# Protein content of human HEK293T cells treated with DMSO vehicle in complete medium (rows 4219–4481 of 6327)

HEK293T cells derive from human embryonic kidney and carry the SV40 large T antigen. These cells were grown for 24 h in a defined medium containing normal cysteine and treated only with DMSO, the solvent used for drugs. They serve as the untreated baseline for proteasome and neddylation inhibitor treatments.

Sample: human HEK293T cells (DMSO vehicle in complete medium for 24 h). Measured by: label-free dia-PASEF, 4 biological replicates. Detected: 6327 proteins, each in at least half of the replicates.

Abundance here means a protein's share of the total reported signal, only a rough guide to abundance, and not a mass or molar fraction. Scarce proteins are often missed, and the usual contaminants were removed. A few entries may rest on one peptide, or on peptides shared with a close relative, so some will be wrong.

rank	gene_name	protein_id	protein_name	share (ppm)
4219	BRWD1	Q9NSI6	Bromodomain and WD repeat-containing protein 1	12
4220	CFAP298	P57076	Cilia- and flagella-associated protein 298	12
4221	FAM98A	Q8NCA5	Protein FAM98A	12
4222	SULT1A2	P50226	Sulfotransferase 1A2	12
4223	GTF3A	Q92664	Transcription factor IIIA	12
4224	PLOD1	Q02809	Procollagen-lysine,2-oxoglutarate 5-dioxygenase 1	12
4225	ARHGEF7	Q14155	Rho guanine nucleotide exchange factor 7	12
4226	VPS29	Q9UBQ0	Vacuolar protein sorting-associated protein 29	12
4227	DDX55	Q8NHQ9	ATP-dependent RNA helicase DDX55	12
4228	WDR26	Q9H7D7	WD repeat-containing protein 26	12
4229	MOCS2	O96007	Molybdopterin synthase catalytic subunit	12
4230	CSPG4	Q6UVK1	Chondroitin sulfate proteoglycan 4	12
4231	ENTR1	Q96C92	Endosome-associated-trafficking regulator 1	12
4232	WASF3	Q9UPY6	Actin-binding protein WASF3	12
4233	DCLRE1A	Q6PJP8	DNA cross-link repair 1A protein	12
4234	SH3BP5L	Q7L8J4	SH3 domain-binding protein 5-like	12
4235	STAG2	Q8N3U4	Cohesin subunit SA-2	12
4236	SP9	P0CG40	Transcription factor Sp9	12
4237	PHF12	Q96QT6	PHD finger protein 12	12
4238	RRP9	O43818	U3 small nucleolar RNA-interacting protein 2	12
4239	MDP1	Q86V88	Magnesium-dependent phosphatase 1	12
4240	ZFP36L1	Q07352	mRNA decay activator protein ZFP36L1	12
4241	YIF1B	Q5BJH7	Protein YIF1B	12
4242	TRMT1	Q9NXH9	tRNA (guanine(26)-N(2))-dimethyltransferase	12
4243	CPSF3	Q9UKF6	Cleavage and polyadenylation specificity factor subunit 3	12
4244	RADX	Q6NSI4	RPA-related protein RADX	12
4245	MMS19	Q96T76	MMS19 nucleotide excision repair protein homolog	12
4246	BICD1	Q96G01	Protein bicaudal D homolog 1	12
4247	GFPT1	Q06210	Glutamine--fructose-6-phosphate aminotransferase [isomerizing] 1	12
4248	CDK4	P11802	Cyclin-dependent kinase 4	12
4249	KIAA0319L	Q8IZA0	Dyslexia-associated protein KIAA0319-like protein	12
4250	ZHX1	Q9UKY1	Zinc fingers and homeoboxes protein 1	12
4251	GNB2	P62879	Guanine nucleotide-binding protein G(I)/G(S)/G(T) subunit beta-2	12
4252	RBMXL1	Q96E39	RNA binding motif protein, X-linked-like-1	12
4253	UBE2E1	P51965	Ubiquitin-conjugating enzyme E2 E1	12
4254	USP22	Q9UPT9	Ubiquitin carboxyl-terminal hydrolase 22	12
4255	TUBGCP6	Q96RT7	Gamma-tubulin complex component 6	12
4256	EDRF1	Q3B7T1	Erythroid differentiation-related factor 1	12
4257	ADISSP	Q9GZN8	Adipose-secreted signaling protein	12
4258	AASDHPPT	Q9NRN7	L-aminoadipate-semialdehyde dehydrogenase-phosphopantetheinyl transferase	12
4259	EURL	Q9NYK6	Protein EURL homolog	12
4260	RHEB	Q15382	GTP-binding protein Rheb	12
4261	CADM4	Q8NFZ8	Cell adhesion molecule 4	12
4262	TET1	Q8NFU7	Methylcytosine dioxygenase TET1	12
4263	SEPTIN8	Q92599	Septin-8	12
4264	MTHFS	P49914	5-formyltetrahydrofolate cyclo-ligase	12
4265	MYC	P01106	Myc proto-oncogene protein	12
4266	GSR	P00390	Glutathione reductase, mitochondrial	12
4267	KCT2	Q8NC54	Keratinocyte-associated transmembrane protein 2	12
4268	PMVK	Q15126	Phosphomevalonate kinase	12
4269	ATAT1	Q5SQI0	Alpha-tubulin N-acetyltransferase 1	12
4270	PPT1	P50897	Palmitoyl-protein thioesterase 1	12
4271	RNF5	Q99942	E3 ubiquitin-protein ligase RNF5	12
4272	DPH1	Q9BZG8	2-(3-amino-3-carboxypropyl)histidine synthase subunit 1	12
4273	TMEM30A	Q9NV96	Cell cycle control protein 50A	12
4274	OGT	O15294	UDP-N-acetylglucosamine--peptide N-acetylglucosaminyltransferase 110 kDa subunit	12
4275	DLG3	Q92796	Disks large homolog 3	12
4276	NDUFB3	O43676	NADH dehydrogenase [ubiquinone] 1 beta subcomplex subunit 3	12
4277	PSEN2	P49810	Presenilin-2	12
4278	CALCOCO2	Q13137	Calcium-binding and coiled-coil domain-containing protein 2	12
4279	SMAP1	Q8IYB5	Stromal membrane-associated protein 1	11
4280	EPC2	Q52LR7	Enhancer of polycomb homolog 2	11
4281	OFD1	O75665	Centriole and centriolar satellite protein OFD1	11
4282	MTF2	Q9Y483	Metal-response element-binding transcription factor 2	11
4283	PDCD2	Q16342	Programmed cell death protein 2	11
4284	MTCL2	O94964	Microtubule cross-linking factor 2	11
4285	THYN1	Q9P016	Thymocyte nuclear protein 1	11
4286	ZMYM1	Q5SVZ6	Zinc finger MYM-type protein 1	11
4287	ANKRD26	Q9UPS8	Ankyrin repeat domain-containing protein 26	11
4288	SMARCB1	Q12824	SWI/SNF-related matrix-associated actin-dependent regulator of chromatin subfamily B member 1	11
4289	RTL10	Q7L3V2	Protein Bop	11
4290	USP47	Q96K76	Ubiquitin carboxyl-terminal hydrolase 47	11
4291	SEC24A	O95486	Protein transport protein Sec24A	11
4292	BCAM	P50895	Basal cell adhesion molecule	11
4293	NOTCH1	P46531	Neurogenic locus notch homolog protein 1	11
4294	ECE1	P42892	Endothelin-converting enzyme 1	11
4295	COG2	Q14746	Conserved oligomeric Golgi complex subunit 2	11
4296	LARP7	Q4G0J3	La-related protein 7	11
4297	CLMN	Q96JQ2	Calmin	11
4298	SYNGR2	O43760	Synaptogyrin-2	11
4299	SCLY	Q96I15	Selenocysteine lyase	11
4300	GNAI3	P08754	Guanine nucleotide-binding protein G(i) subunit alpha-3	11
4301	UBTD2	Q8WUN7	Ubiquitin domain-containing protein 2	11
4302	C1orf53	Q5VUE5	Uncharacterized protein C1orf53	11
4303	THUMPD3	Q9BV44	tRNA (guanine(6)-N(2))-methyltransferase THUMP3	11
4304	BECN1	Q14457	Beclin-1	11
4305	TM2D3	Q9BRN9	TM2 domain-containing protein 3	11
4306	KDM6A	O15550	Lysine-specific demethylase 6A	11
4307	PAAT	Q9H8K7	ATPase PAAT	11
4308	GAL	P22466	Galanin peptides	11
4309	COPG2	Q9UBF2	Coatomer subunit gamma-2	11
4310	GJA1	P17302	Gap junction alpha-1 protein	11
4311	ZNF33A	Q06730	Zinc finger protein 33A	11
4312	BET1L	Q9NYM9	BET1-like protein	11
4313	PIKFYVE	Q9Y2I7	1-phosphatidylinositol 3-phosphate 5-kinase	11
4314	HAUS3	Q68CZ6	HAUS augmin-like complex subunit 3	11
4315	POLR3GL	Q9BT43	DNA-directed RNA polymerase III subunit RPC7-like	11
4316	CPAP	Q9HC77	Centrosomal P4.1-associated protein	11
4317	LLGL1	Q15334	Lethal(2) giant larvae protein homolog 1	11
4318	ETHE1	O95571	Persulfide dioxygenase ETHE1, mitochondrial	11
4319	ZNF184	Q99676	Zinc finger protein 184	11
4320	ARL6IP1	Q15041	ADP-ribosylation factor-like protein 6-interacting protein 1	11
4321	ZNF746	Q6NUN9	Zinc finger protein 746	11
4322	NOL11	Q9H8H0	Nucleolar protein 11	11
4323	SYNM	O15061	Synemin	11
4324	ZNF592	Q92610	Zinc finger protein 592	11
4325	CMBL	Q96DG6	Carboxymethylenebutenolidase homolog	11
4326	TSC2	P49815	Tuberin	11
4327	TBX2	Q13207	T-box transcription factor TBX2	11
4328	VAMP7	P51809	Vesicle-associated membrane protein 7	11
4329	CEP295	Q9C0D2	Centrosomal protein of 295 kDa	11
4330	TOM1L1	O75674	TOM1-like protein 1	11
4331	HMOX1	P09601	Heme oxygenase 1	11
4332	METTL16	Q86W50	RNA N(6)-adenosine-methyltransferase METTL16	11
4333	NEU1	Q99519	Sialidase-1	11
4334	GPS2	Q13227	G protein pathway suppressor 2	11
4335	ARRB2	P32121	Beta-arrestin-2	11
4336	NID1	P14543	Nidogen-1	11
4337	CEP78	Q5JTW2	Centrosomal protein of 78 kDa	11
4338	GNL1	P36915	Guanine nucleotide-binding protein-like 1	11
4339	EI24	O14681	Etoposide-induced protein 2.4 homolog	11
4340	CDK16	Q00536	Cyclin-dependent kinase 16	11
4341	MNX1	P50219	Motor neuron and pancreas homeobox protein 1	11
4342	PODXL2	Q9NZ53	Podocalyxin-like protein 2	11
4343	CBLB	Q13191	E3 ubiquitin-protein ligase CBL-B	11
4344	XPC	Q01831	DNA repair protein complementing XP-C cells	11
4345	NAE1	Q13564	NEDD8-activating enzyme E1 regulatory subunit	11
4346	BUB1	O43683	Mitotic checkpoint serine/threonine-protein kinase BUB1	11
4347	HEATR1	Q9H583	HEAT repeat-containing protein 1	11
4348	ASF1B	Q9NVP2	Histone chaperone ASF1B	11
4349	TATDN2	Q93075	3'-5' RNA nuclease TATDN2	11
4350	WDR62	O43379	WD repeat-containing protein 62	11
4351	RPGR	Q92834	X-linked retinitis pigmentosa GTPase regulator	11
4352	RAD54B	Q9Y620	DNA repair and recombination protein RAD54B	11
4353	AP2S1	P53680	AP-2 complex subunit sigma	11
4354	NUP155	O75694	Nuclear pore complex protein Nup155	11
4355	PTPN1	P18031	Tyrosine-protein phosphatase non-receptor type 1	11
4356	NF2	P35240	Merlin	11
4357	DNAJC3	Q13217	DnaJ homolog subfamily C member 3	11
4358	SPCS1	Q9Y6A9	Signal peptidase complex subunit 1	11
4359	RBL1	P28749	Retinoblastoma-like protein 1	11
4360	AGL	P35573	Glycogen debranching enzyme	11
4361	PATZ1	Q9HBE1	POZ-, AT hook-, and zinc finger-containing protein 1	11
4362	TGS1	Q96RS0	Trimethylguanosine synthase	11
4363	PKNOX1	P55347	Homeobox protein PKNOX1	11
4364	PPP1R13B	Q96KQ4	Apoptosis-stimulating of p53 protein 1	11
4365	VAMP4	O75379	Vesicle-associated membrane protein 4	11
4366	KCTD15	Q96SI1	BTB/POZ domain-containing protein KCTD15	11
4367	NUP133	Q8WUM0	Nuclear pore complex protein Nup133	11
4368	HIP1	O00291	Huntingtin-interacting protein 1	11
4369	WRN	Q14191	Bifunctional 3'-5' exonuclease/ATP-dependent helicase WRN	11
4370	DDI1	Q8WTU0	Protein DDI1 homolog 1	11
4371	TRIM9	Q9C026	E3 ubiquitin-protein ligase TRIM9	11
4372	HSDL2	Q6YN16	Hydroxysteroid dehydrogenase-like protein 2	11
4373	DUS1L	Q6P1R4	tRNA-dihydrouridine(16/17) synthase [NAD(P)(+)]-like	11
4374	USP24	Q9UPU5	Ubiquitin carboxyl-terminal hydrolase 24	11
4375	KITLG	P21583	Kit ligand	11
4376	PTPA	Q15257	Serine/threonine-protein phosphatase 2A activator	11
4377	FKBP8	Q14318	Peptidyl-prolyl cis-trans isomerase FKBP8	11
4378	ITGA6	P23229	Integrin alpha-6	11
4379	DMTN	Q08495	Dematin	11
4380	TOLLIP	Q9H0E2	Toll-interacting protein	11
4381	TBC1D22B	Q9NU19	TBC1 domain family member 22B	11
4382	KCTD5	Q9NXV2	BTB/POZ domain-containing protein KCTD5	11
4383	ARHGAP12	Q8IWW6	Rho GTPase-activating protein 12	11
4384	PDXP	Q96GD0	Chronophin	11
4385	ZC3HAV1L	Q96H79	Zinc finger CCCH-type antiviral protein 1-like	11
4386	CAPN15	O75808	Calpain-15	11
4387	DIXDC1	Q155Q3	Dixin	11
4388	PER1	O15534	Period circadian protein homolog 1	11
4389	PRAF2	O60831	PRA1 family protein 2	11
4390	MTCL3	Q5TF21	Microtubule cross-linking factor 3	11
4391	TDP1	Q9NUW8	Tyrosyl-DNA phosphodiesterase 1	11
4392	ZNF292	O60281	Zinc finger protein 292	11
4393	ZCCHC24	Q8N2G6	Zinc finger CCHC domain-containing protein 24	11
4394	ZNF280B	Q86YH2	Zinc finger protein 280B	11
4395	PASK	Q96RG2	PAS domain-containing serine/threonine-protein kinase	11
4396	BIRC6	Q9NR09	Dual E2 ubiquitin-conjugating enzyme/E3 ubiquitin-protein ligase BIRC6	11
4397	TSFM	P43897	Elongation factor Ts, mitochondrial	11
4398	PIP4K2C	Q8TBX8	Phosphatidylinositol 5-phosphate 4-kinase type-2 gamma	11
4399	CNOT9	Q92600	CCR4-NOT transcription complex subunit 9	11
4400	DYRK1A	Q13627	Dual specificity tyrosine-phosphorylation-regulated kinase 1A	11
4401	RPUSD2	Q8IZ73	Pseudouridylate synthase RPUSD2	11
4402	BRD9	Q9H8M2	Bromodomain-containing protein 9	11
4403	TMED2	Q15363	Transmembrane emp24 domain-containing protein 2	11
4404	EXOC2	Q96KP1	Exocyst complex component 2	11
4405	CDCA4	Q9BXL8	Cell division cycle-associated protein 4	11
4406	PLCG1	P19174	1-phosphatidylinositol 4,5-bisphosphate phosphodiesterase gamma-1	11
4407	RPF2	Q9H7B2	Ribosome production factor 2 homolog	11
4408	ITGB3BP	Q13352	Centromere protein R	11
4409	SIPA1L2	Q9P2F8	Signal-induced proliferation-associated 1-like protein 2	11
4410	LRBA	P50851	Lipopolysaccharide-responsive and beige-like anchor protein	11
4411	UBN2	Q6ZU65	Ubinuclein-2	11
4412	ANAPC7	Q9UJX3	Anaphase-promoting complex subunit 7	11
4413	PRPF18	Q99633	Pre-mRNA-splicing factor 18	11
4414	TPBG	Q13641	Trophoblast glycoprotein	11
4415	TRIP13	Q15645	Pachytene checkpoint protein 2 homolog	11
4416	NDUFS1	P28331	NADH-ubiquinone oxidoreductase 75 kDa subunit, mitochondrial	11
4417	NUDT4	Q9NZJ9	Diphosphoinositol polyphosphate phosphohydrolase 2	11
4418	ZNF146	Q15072	Zinc finger protein OZF	11
4419	PI4K2A	Q9BTU6	Phosphatidylinositol 4-kinase type 2-alpha	11
4420	IP6K1	Q92551	Inositol hexakisphosphate kinase 1	11
4421	GPC6	Q9Y625	Glypican-6	11
4422	SOX5	P35711	Transcription factor SOX-5	11
4423	PDE12	Q6L8Q7	2',5'-phosphodiesterase 12	11
4424	AVL9	Q8NBF6	Late secretory pathway protein AVL9 homolog	11
4425	POLB	P06746	DNA polymerase beta	11
4426	PANK1	Q8TE04	Pantothenate kinase 1	11
4427	AGTRAP	Q6RW13	Type-1 angiotensin II receptor-associated protein	11
4428	SSH1	Q8WYL5	Protein phosphatase Slingshot homolog 1	11
4429	ASAP1	Q9ULH1	Arf-GAP with SH3 domain, ANK repeat and PH domain-containing protein 1	11
4430	POP4	O95707	Ribonuclease P protein subunit p29	11
4431	SOX13	Q9UN79	Transcription factor SOX-13	11
4432	RAB11FIP3	O75154	Rab11 family-interacting protein 3	11
4433	MAP4K4	O95819	Mitogen-activated protein kinase kinase kinase kinase 4	11
4434	EXOC7	Q9UPT5	Exocyst complex component 7	10
4435	FLT4	P35916	Vascular endothelial growth factor receptor 3	10
4436	DNAJB14	Q8TBM8	DnaJ homolog subfamily B member 14	10
4437	HDAC4	P56524	Histone deacetylase 4	10
4438	KIF1A	Q12756	Kinesin-like protein KIF1A	10
4439	ZGRF1	Q86YA3	5'-3' DNA helicase ZGRF1	10
4440	GPC4	O75487	Glypican-4	10
4441	EXOC8	Q8IYI6	Exocyst complex component 8	10
4442	GINS1	Q14691	DNA replication complex GINS protein PSF1	10
4443	NAA20	P61599	N-alpha-acetyltransferase 20	10
4444	DAZAP2	Q15038	DAZ-associated protein 2	10
4445	TRPS1	Q9UHF7	Zinc finger transcription factor Trps1	10
4446	HM13	Q8TCT9	Signal peptide peptidase	10
4447	CHMP3	Q9Y3E7	Charged multivesicular body protein 3	10
4448	LMCD1	Q9NZU5	LIM and cysteine-rich domains protein 1	10
4449	LIN54	Q6MZP7	Protein lin-54 homolog	10
4450	ZNF76	P36508	Zinc finger protein 76	10
4451	SENP3	Q9H4L4	Sentrin-specific protease 3	10
4452	YEATS2	Q9ULM3	YEATS domain-containing protein 2	10
4453	KRT18	P05783	Keratin, type I cytoskeletal 18	10
4454	MKKS	Q9HB66	Alternative protein MKKS	10
4455	YIPF5	Q969M3	Protein YIPF5	10
4456	SMARCD1	Q96GM5	SWI/SNF-related matrix-associated actin-dependent regulator of chromatin subfamily D member 1	10
4457	LTBP4	Q8N2S1	Latent-transforming growth factor beta-binding protein 4	10
4458	HDAC2	Q92769	Histone deacetylase 2	10
4459	VPS35L	Q7Z3J2	VPS35 endosomal protein-sorting factor-like	10
4460	PTPRJ	Q12913	Receptor-type tyrosine-protein phosphatase eta	10
4461	DPF1	Q92782	Zinc finger protein neuro-d4	10
4462	USP53	Q70EK8	Ubiquitin carboxyl-terminal hydrolase 53	10
4463	SPATA2	Q9UM82	Spermatogenesis-associated protein 2	10
4464	TRMT6	Q9UJA5	tRNA (adenine(58)-N(1))-methyltransferase non-catalytic subunit TRM6	10
4465	CRTAP	O75718	Cartilage-associated protein	10
4466	CDO1	Q16878	Cysteine dioxygenase type 1	10
4467	PCSK1N	Q9UHG2	ProSAAS	10
4468	SOX18	P35713	Transcription factor SOX-18	10
4469	GEMIN4	P57678	Gem-associated protein 4	10
4470	VMA22	Q96NT0	Vacuolar ATPase assembly protein VMA22	10
4471	CPEB4	Q17RY0	Cytoplasmic polyadenylation element-binding protein 4	10
4472	RIPK1	Q13546	Receptor-interacting serine/threonine-protein kinase 1	10
4473	NDUFS3	O75489	NADH dehydrogenase [ubiquinone] iron-sulfur protein 3, mitochondrial	10
4474	PFKM	P08237	ATP-dependent 6-phosphofructokinase, muscle type	10
4475	ADA	P00813	Adenosine deaminase	10
4476	NFYC	Q13952	Nuclear transcription factor Y subunit gamma	10
4477	UCK2	Q9BZX2	Uridine-cytidine kinase 2	10
4478	CWF19L1	Q69YN2	CWF19-like protein 1	10
4479	TGFB1I1	O43294	Transforming growth factor beta-1-induced transcript 1 protein	10
4480	TSHZ3	Q63HK5	Teashirt homolog 3	10
4481	ABHD14B	Q96IU4	Putative protein-lysine deacylase ABHD14B	10